# HexCer 18:1;O3/16:0;O

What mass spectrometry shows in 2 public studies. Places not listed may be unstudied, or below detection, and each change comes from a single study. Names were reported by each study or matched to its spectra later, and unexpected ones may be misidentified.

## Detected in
  aerial parts (Arabidopsis thaliana) [1 study]
  fruit (Fragaria x ananassa) [1 study]
  leaf (Lactuca sativa) [1 study]
  leaf (Ocimum basilicum) [1 study]
  aerial parts (Solanum melongena) [1 study]